Fumarate hydratase class I (EC 4.2.1.2) (BT_2256), Bacteroides thetaiotaomicron

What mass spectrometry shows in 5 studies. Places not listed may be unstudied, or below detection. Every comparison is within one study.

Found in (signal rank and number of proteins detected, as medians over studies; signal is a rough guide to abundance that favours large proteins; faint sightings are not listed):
cultured cells (Bacteroides thetaiotaomicron with Agathobacter rectalis): no. 56 of 2000 (1 study)
cultured cells: no. 82 of 1900 (4 studies, 21 to 150)

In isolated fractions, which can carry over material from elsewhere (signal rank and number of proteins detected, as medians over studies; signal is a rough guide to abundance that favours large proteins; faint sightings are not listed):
cultured cells, membranes: no. 670 of 3200 (1 study)

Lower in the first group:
egg-white protein vs glucose as sole carbon source — Bacteroides thetaiotaomicron VPI-5482 cultures in minimal medium — 1.7× (n=3)
soy protein vs glucose as sole carbon source — Bacteroides thetaiotaomicron VPI-5482 cultures in minimal medium — 1.6× (n=3)